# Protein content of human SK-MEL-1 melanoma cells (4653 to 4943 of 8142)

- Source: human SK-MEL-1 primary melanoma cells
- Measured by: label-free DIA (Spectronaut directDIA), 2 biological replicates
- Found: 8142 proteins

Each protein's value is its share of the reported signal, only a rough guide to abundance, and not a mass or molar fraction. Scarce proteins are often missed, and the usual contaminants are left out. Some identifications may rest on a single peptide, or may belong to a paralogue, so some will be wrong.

TBC1 domain family member 8B (TBC1D8B): 18 ppm; Beta-1,4-galactosyltransferase 7 (B4GALT7): 18 ppm; Golgi pH regulator A (GPR89A/GPR89B): 18 ppm; Ubiquitin carboxyl-terminal hydrolase 32 (USP32): 18 ppm; 18S rRNA aminocarboxypropyltransferase (TSR3): 18 ppm; Integrator complex subunit 1 (INTS1): 18 ppm; E3 ubiquitin-protein ligase RNF13 (RNF13): 18 ppm; Vacuolar protein sorting-associated protein 37C (VPS37C): 18 ppm; 5'-nucleotidase domain-containing protein 3 (NT5DC3): 18 ppm; Nucleolar pre-ribosomal-associated protein 1 (URB1): 18 ppm; B-cell CLL/lymphoma 7 protein family member B (BCL7B): 18 ppm; COMM domain-containing protein 7 (COMMD7): 18 ppm; Segment polarity protein dishevelled homolog DVL-3 (DVL3): 18 ppm; Cytochrome b-245 chaperone 1 (CYBC1): 18 ppm.
Phytanoyl-CoA dioxygenase, peroxisomal (PHYH): 18 ppm; Methyl-CpG-binding domain protein 1 (MBD1): 18 ppm; 1-phosphatidylinositol 4,5-bisphosphate phosphodiesterase beta-4 (PLCB4): 18 ppm; Translation machinery-associated protein 16 (TMA16): 18 ppm; Peroxisomal carnitine O-octanoyltransferase (CROT): 18 ppm; Putative E3 ubiquitin-protein ligase UBR7 (UBR7): 18 ppm; Protein polybromo-1 (PBRM1): 18 ppm; Serine/threonine-protein phosphatase 4 regulatory subunit 3A (PPP4R3A): 18 ppm; Sodium-dependent multivitamin transporter (SLC5A6): 18 ppm; Mediator of RNA polymerase II transcription subunit 20 (MED20): 18 ppm; Laminin subunit gamma-1 (LAMC1): 18 ppm; Dual specificity tyrosine-phosphorylation-regulated kinase 1A (DYRK1A): 18 ppm; Rho GTPase-activating protein 5 (ARHGAP5): 18 ppm; Mediator of RNA polymerase II transcription subunit 24 (MED24): 18 ppm.
N(6)-adenosine-methyltransferase non-catalytic subunit METTL14 (METTL14): 18 ppm; Centrosomal protein 43 (CEP43): 18 ppm; Protein virilizer homolog (VIRMA): 18 ppm; B-cell CLL/lymphoma 9-like protein (BCL9L): 18 ppm; Pleckstrin homology domain-containing family F member 2 (PLEKHF2): 18 ppm; Calcium-independent phospholipase A2-gamma (PNPLA8): 18 ppm; Baculoviral IAP repeat-containing protein 2 (BIRC2): 18 ppm; rRNA N(6)-adenosine-methyltransferase METTL5 (METTL5): 18 ppm; Pterin-4-alpha-carbinolamine dehydratase 2 (PCBD2): 18 ppm; Tetraspanin-4 (TSPAN4): 18 ppm; Mismatch repair endonuclease PMS2 (PMS2): 18 ppm; Transcription elongation factor A protein-like 4 (TCEAL4): 18 ppm; V-type proton ATPase 116 kDa subunit a 3 (TCIRG1): 18 ppm; Peptidyl-prolyl cis-trans isomerase C (PPIC): 18 ppm.
rRNA-processing protein FCF1 homolog (FCF1): 18 ppm; Serine/threonine-protein phosphatase 2A 55 kDa regulatory subunit B delta isoform (PPP2R2D): 18 ppm; Peroxisomal ATPase PEX6 (PEX6): 18 ppm; Protein KTI12 homolog (KTI12): 18 ppm; Tumor necrosis factor alpha-induced protein 3 (TNFAIP3): 18 ppm; Replication factor C subunit 1 (RFC1): 18 ppm; Sialin (SLC17A5): 18 ppm; Solute carrier family 12 member 2 (SLC12A2): 18 ppm; DNA replication complex GINS protein PSF3 (GINS3): 18 ppm; Frizzled-3 (FZD3): 18 ppm; Transport and Golgi organization protein 1 homolog (MIA3): 18 ppm; Adenosine kinase (ADK): 18 ppm; Ras-related protein Rab-24 (RAB24): 18 ppm; Serum response factor-binding protein 1 (SRFBP1): 18 ppm.
Gem-associated protein 4 (GEMIN4): 18 ppm; Peptidyl-glycine alpha-amidating monooxygenase (PAM): 18 ppm; Ribosomal RNA-processing protein 7 homolog A (RRP7A): 18 ppm; Mediator of RNA polymerase II transcription subunit 17 (MED17): 18 ppm; Tetraspanin-9 (TSPAN9): 18 ppm; DNA-directed RNA polymerase III subunit RPC3 (POLR3C): 18 ppm; Cystatin-C (CST3): 18 ppm; Prolyl 3-hydroxylase OGFOD1 (OGFOD1): 18 ppm; Bone morphogenetic protein receptor type-2 (BMPR2): 18 ppm; Cytochrome c oxidase assembly protein COX16 homolog, mitochondrial (COX16): 18 ppm; Transcription termination factor 2 (TTF2): 18 ppm; Death domain-associated protein 6 (DAXX): 18 ppm; Phosphatidylinositol-3,5-bisphosphate 3-phosphatase MTMR2 (MTMR2): 18 ppm; Ribosome quality control complex subunit NEMF (NEMF): 18 ppm.
Aldehyde dehydrogenase family 3 member B1 (ALDH3B1): 18 ppm; D-glucuronyl C5-epimerase (GLCE): 18 ppm; Guanine nucleotide exchange factor for Rab-3A (RAB3IL1): 17 ppm; RNA-binding protein 6 (RBM6): 17 ppm; Quinone oxidoreductase PIG3 (TP53I3): 17 ppm; DNA-directed RNA polymerase III subunit RPC7 (POLR3G): 17 ppm; RalA-binding protein 1 (RALBP1): 17 ppm; StAR-related lipid transfer protein 3 (STARD3): 17 ppm; Pre-mRNA-splicing factor SLU7 (SLU7): 17 ppm; WD repeat-containing protein 70 (WDR70): 17 ppm; Carnitine O-palmitoyltransferase 1, liver isoform (CPT1A): 17 ppm; Protein downstream neighbor of Son (DONSON): 17 ppm; Ras-related protein R-Ras (RRAS): 17 ppm; Serine/threonine-protein kinase ULK3 (ULK3): 17 ppm.
DNA replication complex GINS protein PSF1 (GINS1): 17 ppm; Beta-1,4-glucuronyltransferase 1 (B4GAT1): 17 ppm; Thyroid transcription factor 1-associated protein 26 (CCDC59): 17 ppm; Sulfiredoxin-1 (SRXN1): 17 ppm; Intermembrane lipid transfer protein VPS13A (VPS13A): 17 ppm; NEDD4-binding protein 1 (N4BP1): 17 ppm; Rab-3A-interacting protein (RAB3IP): 17 ppm; Histone-lysine N-methyltransferase EHMT1 (EHMT1): 17 ppm; PCI domain-containing protein 2 (PCID2): 17 ppm; Peripheral plasma membrane protein CASK (CASK): 17 ppm; Lysosomal proton-coupled steroid conjugate and bile acid symporter SLC46A3 (SLC46A3): 17 ppm; Ribosome biogenesis protein SLX9 homolog (SLX9): 17 ppm; Oxysterol-binding protein-related protein 5 (OSBPL5): 17 ppm; DNA/RNA-binding protein KIN17 (KIN): 17 ppm.
Ubiquitin carboxyl-terminal hydrolase MINDY-2 (MINDY2): 17 ppm; Mucolipin-1 (MCOLN1): 17 ppm; PDZ domain-containing protein GIPC3 (GIPC3): 17 ppm; MAPK-interacting and spindle-stabilizing protein-like (MAPK1IP1L): 17 ppm; Glucocorticoid modulatory element-binding protein 1 (GMEB1): 17 ppm; Copper-transporting ATPase 1 (ATP7A): 17 ppm; Solute carrier family 25 member 33 (SLC25A33): 17 ppm; HMG box transcription factor BBX (BBX): 17 ppm; Atrophin-1 (ATN1): 17 ppm; CXXC-type zinc finger protein 1 (CXXC1): 17 ppm; Rab GTPase-activating protein 1 (RABGAP1): 17 ppm; DNA-directed RNA polymerase III subunit RPC1 (POLR3A): 17 ppm; Low density lipoprotein receptor adapter protein 1 (LDLRAP1): 17 ppm; Lysosomal alpha-glucosidase (GAA): 17 ppm.
Mediator of RNA polymerase II transcription subunit 23 (MED23): 17 ppm; N-alpha-acetyltransferase 25, NatB auxiliary subunit (NAA25): 17 ppm; E3 ubiquitin-protein ligase TRIM56 (TRIM56): 17 ppm; Peroxisomal biogenesis factor 3 (PEX3): 17 ppm; Mitochondrial mRNA pseudouridine synthase RPUSD3 (RPUSD3): 17 ppm; Mitochondrial ribosome-associated GTPase 1 (MTG1): 17 ppm; Caspase-8 (CASP8): 17 ppm; Transmembrane anterior posterior transformation protein 1 homolog (TAPT1): 17 ppm; Histone-lysine N-methyltransferase EZH2 (EZH2): 17 ppm; NAD-dependent protein deacetylase sirtuin-3, mitochondrial (SIRT3): 17 ppm; Regulator of G-protein signaling 12 (RGS12): 17 ppm; ADP-ribosylation factor-like protein 8A (ARL8A): 17 ppm; Protein rogdi homolog (ROGDI): 17 ppm; Guanine nucleotide-binding protein G(I)/G(S)/G(O) subunit gamma-7 (GNG7): 17 ppm.
Catechol O-methyltransferase domain-containing protein 1 (COMTD1): 17 ppm; Ubiquinone biosynthesis protein COQ9, mitochondrial (COQ9): 17 ppm; Transmembrane protein 104 (TMEM104): 17 ppm; Plasminogen receptor (KT) (PLGRKT): 17 ppm; UMP-CMP kinase 2, mitochondrial (CMPK2): 17 ppm; Myotubularin-related protein 5 (SBF1): 17 ppm; Centromere protein H (CENPH): 17 ppm; RalBP1-associated Eps domain-containing protein 1 (REPS1): 17 ppm; ATP-dependent RNA helicase DHX29 (DHX29): 17 ppm; UPF0415 protein C7orf25 (C7orf25): 17 ppm; Mediator of RNA polymerase II transcription subunit 27 (MED27): 17 ppm; Galectin-related protein (LGALSL): 17 ppm; Mediator of RNA polymerase II transcription subunit 18 (MED18): 17 ppm; Transmembrane emp24 domain-containing protein 3 (TMED3): 17 ppm.
Nuclear factor of activated T-cells, cytoplasmic 3 (NFATC3): 17 ppm; Beta-mannosidase (MANBA): 17 ppm; Phosphoprotein associated with glycosphingolipid-enriched microdomains 1 (PAG1): 17 ppm; Mitogen-activated protein kinase-binding protein 1 (MAPKBP1): 17 ppm; Ribosome production factor 1 (RPF1): 17 ppm; Matrix metalloproteinase-15 (MMP15): 17 ppm; Soluble calcium-activated nucleotidase 1 (CANT1): 17 ppm; Uncharacterized protein KIAA2013 (KIAA2013): 17 ppm; Carbonic anhydrase 14 (CA14): 17 ppm; Sodium-coupled neutral amino acid symporter 1 (SLC38A1): 17 ppm; Sodium-dependent neutral amino acid transporter SLC6A17 (SLC6A17): 17 ppm; Scavenger receptor class F member 2 (SCARF2): 17 ppm; CD276 antigen (CD276): 17 ppm; Probable RNA-binding protein 19 (RBM19): 17 ppm.
Protein tyrosine phosphatase type IVA 2 (PTP4A2): 17 ppm; Katanin p80 WD40 repeat-containing subunit B1 (KATNB1): 17 ppm; Protein Smaug homolog 2 (SAMD4B): 17 ppm; Lysophosphatidylserine lipase ABHD12 (ABHD12): 17 ppm; Formin-binding protein 4 (FNBP4): 17 ppm; Tyrosine-protein phosphatase non-receptor type substrate 1 (SIRPA): 17 ppm; Conserved oligomeric Golgi complex subunit 2 (COG2): 17 ppm; Geminin (GMNN): 17 ppm; Mitochondrial import inner membrane translocase subunit Tim10 B (TIMM10B): 17 ppm; Activating signal cointegrator 1 (TRIP4): 17 ppm; PITH domain-containing protein 1 (PITHD1): 17 ppm; Complex I assembly factor TMEM126B, mitochondrial (TMEM126B): 17 ppm; DmX-like protein 2 (DMXL2): 17 ppm; FAS-associated death domain protein (FADD): 17 ppm.
DDB1- and CUL4-associated factor 11 (DCAF11): 17 ppm; Ras-related protein Rab-2B (RAB2B): 17 ppm; E3 ubiquitin-protein ligase RNF5 (RNF5): 17 ppm; Integrator complex subunit 9 (INTS9): 17 ppm; BLOC-2 complex member HPS6 (HPS6): 17 ppm; Nuclear envelope pore membrane protein POM 121C (POM121C): 17 ppm; Chaperone Ric-8B (RIC8B): 17 ppm; Lipolysis-stimulated lipoprotein receptor (LSR): 17 ppm; Probable ATP-dependent RNA helicase DDX60 (DDX60): 17 ppm; Aprataxin (APTX): 17 ppm; Integrator complex subunit 11 (INTS11): 17 ppm; Ribonuclease P protein subunit p20 (POP7): 17 ppm; DNA excision repair protein ERCC-6-like (ERCC6L): 17 ppm; BOS complex subunit NOMO3 (NOMO3/NOMO2): 17 ppm.
E2F-associated phosphoprotein (EAPP): 17 ppm; TATA-box-binding protein (TBP): 17 ppm; Peroxisomal ATPase PEX1 (PEX1): 16 ppm; Motile sperm domain-containing protein 2 (MOSPD2): 16 ppm; Methyl-CpG-binding protein 2 (MECP2): 16 ppm; Selenoprotein N (SELENON): 16 ppm; Ashwin (C2orf49): 16 ppm; Guanine nucleotide-binding protein G(i) subunit alpha-1 (GNAI1): 16 ppm; Protein max (MAX): 16 ppm; TRAF2 and NCK-interacting protein kinase (TNIK): 16 ppm; Ras GTPase-activating protein 3 (RASA3): 16 ppm; Zinc finger protein 703 (ZNF703): 16 ppm; Protein sprouty homolog 1 (SPRY1): 16 ppm; DnaJ homolog subfamily C member 21 (DNAJC21): 16 ppm.
Elongin-A (ELOA): 16 ppm; Spermatogenesis-defective protein 39 homolog (VIPAS39): 16 ppm; Methionine aminopeptidase 2 (METAP2): 16 ppm; U4/U6.U5 small nuclear ribonucleoprotein 27 kDa protein (SNRNP27): 16 ppm; Protein deacetylase HDAC6 (HDAC6): 16 ppm; STING ER exit protein (STEEP1): 16 ppm; Kelch repeat and BTB domain-containing protein 2 (KBTBD2): 16 ppm; Rho GTPase-activating protein 12 (ARHGAP12): 16 ppm; Origin recognition complex subunit 2 (ORC2): 16 ppm; Chromodomain-helicase-DNA-binding protein 7 (CHD7): 16 ppm; Histone-lysine N-methyltransferase SETD7 (SETD7): 16 ppm; Intermediate conductance calcium-activated potassium channel protein 4 (KCNN4): 16 ppm; EH domain-binding protein 1-like protein 1 (EHBP1L1): 16 ppm; Trimeric intracellular cation channel type B (TMEM38B): 16 ppm.
Zinc finger protein 106 (ZNF106): 16 ppm; Lymphocyte antigen 6E (LY6E): 16 ppm; Nuclear envelope pore membrane protein POM 121 (POM121): 16 ppm; Alpha-methylacyl-CoA racemase (AMACR): 16 ppm; Mpv17-like protein 2 (MPV17L2): 16 ppm; RWD domain-containing protein 4 (RWDD4): 16 ppm; Oxysterol-binding protein-related protein 6 (OSBPL6): 16 ppm; Formin-binding protein 1-like (FNBP1L): 16 ppm; Partitioning defective 3 homolog (PARD3): 16 ppm; PPP2R1A-PPP2R2A-interacting phosphatase regulator 1 (PABIR1): 16 ppm; SWI/SNF-related matrix-associated actin-dependent regulator of chromatin subfamily D member 1 (SMARCD1): 16 ppm; Ribosomal protein S6 kinase alpha-5 (RPS6KA5): 16 ppm; ATP-binding cassette sub-family C member 2 (ABCC2): 16 ppm; Splicing factor C9orf78 (C9orf78): 16 ppm.
Multiple myeloma tumor-associated protein 2 (MMTAG2): 16 ppm; 1-phosphatidylinositol 3-phosphate 5-kinase (PIKFYVE): 16 ppm; Serine/threonine-protein kinase RIO1 (RIOK1): 16 ppm; Nuclear receptor subfamily 4 group A member 3 (NR4A3): 16 ppm; Lon protease homolog 2, peroxisomal (LONP2): 16 ppm; Nucleoporin NDC1 (NDC1): 16 ppm; TSC22 domain family protein 1 (TSC22D1): 16 ppm; Nucleoporin NUP42 (NUP42): 16 ppm; TBC1 domain family member 13 (TBC1D13): 16 ppm; Programmed cell death protein 2 (PDCD2): 16 ppm; Pre-mRNA-splicing factor CWC22 homolog (CWC22): 16 ppm; Chromosome transmission fidelity protein 18 homolog (CHTF18): 16 ppm; Interferon-induced GTP-binding protein Mx1 (MX1): 16 ppm; Arylsulfatase A (ARSA): 16 ppm.
MARVEL domain-containing protein 1 (MARVELD1): 16 ppm; Metal transporter CNNM3 (CNNM3): 16 ppm; Glucocorticoid-induced transcript 1 protein (GLCCI1): 16 ppm; Long-chain fatty acid transport protein 4 (SLC27A4): 16 ppm; Integrator complex assembly factor BRAT1 (BRAT1): 16 ppm; Dehydrogenase/reductase SDR family member 11 (DHRS11): 16 ppm; Membrane-bound acylglycerophosphatidylinositol O-acyltransferase MBOAT7 (MBOAT7): 16 ppm; Alpha-mannosidase 2x (MAN2A2): 16 ppm; Melanoma inhibitory activity protein 2 (MIA2): 16 ppm; Zinc finger MYM-type protein 2 (ZMYM2): 16 ppm; NmrA-like family domain-containing protein 1 (NMRAL1): 16 ppm; Alpha-ketoglutarate-dependent dioxygenase alkB homolog 7, mitochondrial (ALKBH7): 16 ppm; LIM domain-containing protein 2 (LIMD2): 16 ppm; Guanine nucleotide-binding protein G(I)/G(S)/G(O) subunit gamma-11 (GNG11): 16 ppm.
Vacuolar protein sorting-associated protein 41 homolog (VPS41): 16 ppm; Protein NCBP2AS2 (NCBP2AS2): 16 ppm; ATP-binding cassette sub-family C member 4 (ABCC4): 16 ppm; BolA-like protein 1 (BOLA1): 16 ppm; Tyrosine-protein kinase Lyn (LYN): 16 ppm; Endoplasmic reticulum mannosyl-oligosaccharide 1,2-alpha-mannosidase (MAN1B1): 16 ppm; Ras-related protein Rab-3D (RAB3D): 16 ppm; Talin-2 (TLN2): 16 ppm; GH3 domain-containing protein (GHDC): 16 ppm; Endoplasmic reticulum-Golgi intermediate compartment protein 2 (ERGIC2): 16 ppm; Cordon-bleu protein-like 1 (COBLL1): 16 ppm; Serine/threonine-protein kinase MRCK alpha (CDC42BPA): 16 ppm; Ethanolaminephosphotransferase 1 (SELENOI): 16 ppm; Nuclear receptor-binding factor 2 (NRBF2): 16 ppm.
Muskelin (MKLN1): 16 ppm; Zinc finger CCHC domain-containing protein 17 (ZCCHC17): 16 ppm; Glucocorticoid receptor (NR3C1): 16 ppm; Nischarin (NISCH): 16 ppm; Phospholipid scramblase 1 (PLSCR1): 16 ppm; PHD finger protein 23 (PHF23): 16 ppm; Formin-1 (FMN1): 16 ppm; N-alpha-acetyltransferase 35, NatC auxiliary subunit (NAA35): 16 ppm; Caspase activity and apoptosis inhibitor 1 (CAAP1): 16 ppm; Gem-associated protein 7 (GEMIN7): 16 ppm; Zinc fingers and homeoboxes protein 3 (ZHX3): 16 ppm; Zinc finger CCCH domain-containing protein 7A (ZC3H7A): 16 ppm; Acyl-coenzyme A thioesterase 8 (ACOT8): 16 ppm; Kinesin heavy chain isoform 5C (KIF5C): 16 ppm.
Serine/threonine-protein kinase 32C (STK32C): 16 ppm; N-alpha-acetyltransferase 20 (NAA20): 16 ppm; Transcriptional regulator ATRX (ATRX): 16 ppm; Vacuolar protein sorting-associated protein 37A (VPS37A): 16 ppm; E3 ubiquitin-protein ligase Hakai (CBLL1): 16 ppm; Syntaxin-4 (STX4): 16 ppm; Ribosomal RNA processing protein 36 homolog (RRP36): 16 ppm; TNF receptor-associated factor 1 (TRAF1): 16 ppm; Activator of basal transcription 1 (ABT1): 16 ppm; Protein CEBPZOS (CEBPZOS): 16 ppm; DNA-directed RNA polymerase II subunit RPB11-a (POLR2J): 16 ppm.